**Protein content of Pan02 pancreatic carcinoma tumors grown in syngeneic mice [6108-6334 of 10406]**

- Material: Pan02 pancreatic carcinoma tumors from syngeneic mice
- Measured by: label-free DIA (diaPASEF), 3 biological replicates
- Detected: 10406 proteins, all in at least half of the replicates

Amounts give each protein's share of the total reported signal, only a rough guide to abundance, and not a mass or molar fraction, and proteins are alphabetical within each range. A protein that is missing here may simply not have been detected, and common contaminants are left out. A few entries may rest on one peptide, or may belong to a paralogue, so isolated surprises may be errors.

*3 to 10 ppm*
gene	protein
Accs	1-aminocyclopropane-1-carboxylate synthase-like protein 1
Acy3	N-acyl-aromatic-L-amino acid amidohydrolase (carboxylate-forming)
Adarb1	Double-stranded RNA-specific editase 1
Agap3	Arf-GAP with GTPase, ANK repeat and PH domain-containing protein 3
Akirin1	Akirin-1
Aktip	AKT-interacting protein
Anapc16	Anaphase-promoting complex subunit 16
Ano1	Anoctamin-1
Ap3s2	AP-3 complex subunit sigma-2
Ap4m1	AP-4 complex subunit mu-1
Ap5s1	AP-5 complex subunit sigma-1
Apoc2	Apolipoprotein C-II
Arb2a	Cotranscriptional regulator ARB2A
Arfrp1	ADP-ribosylation factor-related protein 1
Ark2n	Protein ARK2N
Arl4c	ADP-ribosylation factor-like protein 4C
Aspm	Abnormal spindle-like microcephaly-associated protein homolog
B9d1	B9 domain-containing protein 1
Bace1	Beta-secretase 1
Bltp3b	Bridge-like lipid transfer protein family member 3B
Bmp1	Bone morphogenetic protein 1
Bod1l	Biorientation of chromosomes in cell division protein 1-like 1
Brd1	Bromodomain-containing protein 1
Brd9	Bromodomain-containing protein 9
Bri3	Membrane protein BRI3
C1qtnf6	Complement C1q tumor necrosis factor-related protein 6
C2cd5	C2 domain-containing protein 5
Cacfd1	Calcium channel flower homolog
Capn7	Calpain-7
Cbll1	E3 ubiquitin-protein ligase Hakai
Ccdc43	Coiled-coil domain-containing protein 43
Ccr5	C-C chemokine receptor type 5
Cd300a	CMRF35-like molecule 8
Cd300lf	CMRF35-like molecule 1
Cd34	Hematopoietic progenitor cell antigen CD34
Chek1	Serine/threonine-protein kinase Chk1
Chst12	Carbohydrate sulfotransferase 12
Clcn3	H(+)/Cl(-) exchange transporter 3
Clcn4	H(+)/Cl(-) exchange transporter 4
Clec4a	C-type lectin domain family 4 member A
Cnnm2	Metal transporter CNNM2
Coro2b	Coronin-2B
Cox15	Heme A synthase COX15
Cox6a2	Cytochrome c oxidase subunit 6A2, mitochondrial
Crp	C-reactive protein
Csf2ra	Granulocyte-macrophage colony-stimulating factor receptor subunit alpha
Csgalnact2	Chondroitin sulfate N-acetylgalactosaminyltransferase 2
Cyp27a1	Sterol 26-hydroxylase, mitochondrial
Cyp4v2	Cytochrome P450 4V2
Cyth3	Cytohesin-3
Dennd2a	DENN domain-containing protein 2A
Dennd2b	DENN domain-containing protein 2B
Dgcr8	Microprocessor complex subunit DGCR8
Dhrs11	Dehydrogenase/reductase SDR family member 11
Dhx33	ATP-dependent RNA helicase DHX33
Dnajb14	DnaJ homolog subfamily B member 14
Dnmt3c	DNA (cytosine-5)-methyltransferase 3C
Dnttip1	Deoxynucleotidyltransferase terminal-interacting protein 1
Dph5	Diphthine methyl ester synthase
Dxo	Decapping and exoribonuclease protein
E2f4	Transcription factor E2F4
Eef1akmt4-Ece2	EEF1AKMT4-ECE2 readthrough transcript protein
Entpd2	Ectonucleoside triphosphate diphosphohydrolase 2
Entpd3	Ectonucleoside triphosphate diphosphohydrolase 3
Entpd4	Ectonucleoside triphosphate diphosphohydrolase 4
Ephb4	Ephrin type-B receptor 4
Ercc2	General transcription and DNA repair factor IIH helicase subunit XPD
Exosc5	Exosome complex component RRP46
Ezh2	Histone-lysine N-methyltransferase EZH2
Fam136a	Protein FAM136A
Fam234b	Protein FAM234B
Fbxo28	F-box only protein 28
Fbxo30	F-box only protein 30
Fbxo45	F-box/SPRY domain-containing protein 1
Fdft1	Squalene synthase
Fdx2	Ferredoxin-2, mitochondrial
Foxk2	Forkhead box protein K2
Gca	Grancalcin
Ggact	Gamma-glutamylaminecyclotransferase
Gja1	Gap junction alpha-1 protein
Glrx2	Glutaredoxin-2, mitochondrial
Gnl3l	Guanine nucleotide-binding protein-like 3-like protein
Gp1bb	Platelet glycoprotein Ib beta chain
Gpalpp1	GPALPP motifs-containing protein 1
Haus3	HAUS augmin-like complex subunit 3
Haus8	HAUS augmin-like complex subunit 8
Hdac10	Polyamine deacetylase HDAC10
Hdhd3	Haloacid dehalogenase-like hydrolase domain-containing protein 3
Hhipl1	HHIP-like protein 1
Hoxa7	Homeobox protein Hox-A7
Hps5	BLOC-2 complex member HPS5
Ifi203	Interferon-activable protein 203
Ifit2	Interferon-induced protein with tetratricopeptide repeats 2
Igfals	Insulin-like growth factor-binding protein complex acid labile subunit
Igsf3	Immunoglobulin superfamily member 3
Impact	Protein IMPACT
Inpp4a	Inositol polyphosphate-4-phosphatase type I A
Itih5	Inter-alpha-trypsin inhibitor heavy chain H5
Itpk1	Inositol-tetrakisphosphate 1-kinase
Jmy	Junction-mediating and -regulatory protein
Jsrp1	Junctional sarcoplasmic reticulum protein 1
Kbtbd8	Kelch repeat and BTB domain-containing protein 8
Kcmf1	E3 ubiquitin-protein ligase KCMF1
Kcnab2	Voltage-gated potassium channel subunit beta-2
Kctd5	BTB/POZ domain-containing protein KCTD5
Kdm4a	Lysine-specific demethylase 4A
Khdc4	KH homology domain-containing protein 4
Kif1b	Kinesin-like protein KIF1B
Klhl11	Kelch-like protein 11
Lama3	Laminin subunit alpha-3
Ldlrap1	Low density lipoprotein receptor adapter protein 1
Leng8	Leukocyte receptor cluster member 8 homolog
Lmbrd2	G-protein coupled receptor-associated protein LMBRD2
Lmo4	LIM domain transcription factor LMO4
Loxl4	Lysyl oxidase homolog 4
Lrrc25	Leucine-rich repeat-containing protein 25
Maob	Amine oxidase [flavin-containing] B
Map1a	Microtubule-associated protein 1A
Mars2	Methionine--tRNA ligase, mitochondrial
Mast2	Microtubule-associated serine/threonine-protein kinase 2
Mbd1	Methyl-CpG-binding domain protein 1
Mea1	Male-enhanced antigen 1
Med15	Mediator of RNA polymerase II transcription subunit 15
Mef2a	Myocyte-specific enhancer factor 2A
Mief1	Mitochondrial dynamics protein MID51
Miga2	Mitoguardin 2
Mmrn2	Multimerin-2
Mocs1	Molybdenum cofactor biosynthesis protein 1
Mospd1	Motile sperm domain-containing protein 1
Mpg	DNA-3-methyladenine glycosylase
Mrpl42	Large ribosomal subunit protein mL42
Mtg1	Mitochondrial ribosome-associated GTPase 1
Mtmr14	Phosphatidylinositol-3,5-bisphosphate 3-phosphatase MTMR14
Mtx2	Metaxin-2
Nat14	Probable N-acetyltransferase 14
Nav1	Neuron navigator 1
Nectin1	Nectin-1
Ngdn	Neuroguidin
Ninj1	Ninjurin-1
Nol8	Nucleolar protein 8
Nphp1	Nephrocystin-1
Nxt1	NTF2-related export protein 1
Optn	Optineurin
Orai2	Protein orai-2
Otud6b	Deubiquitinase OTUD6B
Oxnad1	Oxidoreductase NAD-binding domain-containing protein 1
P01843	Ig lambda-1 chain C region
P2ry10	Putative P2Y purinoceptor 10
Pafah2	Platelet-activating factor acetylhydrolase 2, cytoplasmic
Pank3	Pantothenate kinase 3
Pcdh18	Protocadherin 18
Pcdh19	Protocadherin-19
Pcnt	Pericentrin
Pdzd7	PDZ domain-containing protein 7
Pf4	Platelet factor 4
Phc3	Polyhomeotic-like protein 3
Pigo	GPI ethanolamine phosphate transferase 3, catalytic subunit
Pik3cd	Phosphatidylinositol 4,5-bisphosphate 3-kinase catalytic subunit delta isoform
Pold3	DNA polymerase delta subunit 3
Pole	DNA polymerase epsilon catalytic subunit A
Polr1d	DNA-directed RNA polymerases I and III subunit RPAC2
Polr3b	DNA-directed RNA polymerase III subunit RPC2
Pomgnt2	Protein O-linked-mannose beta-1,4-N-acetylglucosaminyltransferase 2
Ppm1h	Protein phosphatase 1H
Psmg4	Proteasome assembly chaperone 4
Ptpn21	Tyrosine-protein phosphatase non-receptor type 21
Ptprcap	Protein tyrosine phosphatase receptor type C-associated protein
Ptprk	Receptor-type tyrosine-protein phosphatase kappa
Rab4a	Ras-related protein Rab-4A
Rbfox3	RNA binding protein fox-1 homolog 3
Rbmx2	RNA-binding motif protein, X-linked 2
Rce1	CAAX prenyl protease 2
Rchy1	RING finger and CHY zinc finger domain-containing protein 1
Rcor3	REST corepressor 3
Rgl1	Ral guanine nucleotide dissociation stimulator-like 1
Rgmb	Repulsive guidance molecule B
Rpe	Ribulose-phosphate 3-epimerase
Rpp14	Ribonuclease P protein subunit p14
Rspry1	RING finger and SPRY domain-containing protein 1
Sap30l	Histone deacetylase complex subunit SAP30L
Scin	Scinderin
Senp1	Sentrin-specific protease 1
Sfswap	Splicing factor, suppressor of white-apricot homolog
Sh2b1	SH2B adapter protein 1
Sharpin	Sharpin
Shfl	Shiftless antiviral inhibitor of ribosomal frameshifting protein homolog
Shisa4	Protein shisa-4
Sirt5	NAD-dependent protein deacylase sirtuin-5, mitochondrial
Smndc1	Survival of motor neuron-related-splicing factor 30
Spin4	Spindlin-4
St3gal1	CMP-N-acetylneuraminate-beta-galactosamide-alpha-2,3-sialyltransferase 1
Stk11	Serine/threonine-protein kinase STK11
Strada	STE20-related kinase adapter protein alpha
Tbpl1	TATA box-binding protein-like 1
Tdrd3	Tudor domain-containing protein 3
Tdrd6	Tudor domain-containing protein 6
Tead1	Transcriptional enhancer factor TEF-1
Tefm	Transcription elongation factor, mitochondrial
Timm10b	Mitochondrial import inner membrane translocase subunit Tim10 B
Tmem101	Transmembrane protein 101
Tmem177	Transmembrane protein 177
Tmem231	Transmembrane protein 231
Tnnt1	Troponin T, slow skeletal muscle
Traf7	E3 ubiquitin-protein ligase TRAF7
Trappc10	Trafficking protein particle complex subunit 10
Trim11	E3 ubiquitin-protein ligase TRIM11
Tsc1	Hamartin
Tsc2	Tuberin
Tsen15	tRNA-splicing endonuclease subunit Sen15
Tssc4	U5 small nuclear ribonucleoprotein TSSC4
Ttc5	Tetratricopeptide repeat protein 5
Ttf2	Transcription termination factor 2
Uqcc1	Ubiquinol-cytochrome c reductase complex assembly factor 1
Urm1	Ubiquitin-related modifier 1
Usp30	Ubiquitin carboxyl-terminal hydrolase 30
Vldlr	Very low-density lipoprotein receptor
Vsig10	V-set and immunoglobulin domain-containing protein 10
Vwf	von Willebrand factor
Wdtc1	WD and tetratricopeptide repeats protein 1
Xrcc4	DNA repair protein XRCC4
Zc3h18	Zinc finger CCCH domain-containing protein 18
Zdhhc4	Palmitoyltransferase ZDHHC4
Zhx2	Zinc fingers and homeoboxes protein 2
Zmat2	Zinc finger matrin-type protein 2
Zmym4	Zinc finger MYM-type protein 4
Znf771	Zinc finger protein 771
Zwilch	Protein zwilch homolog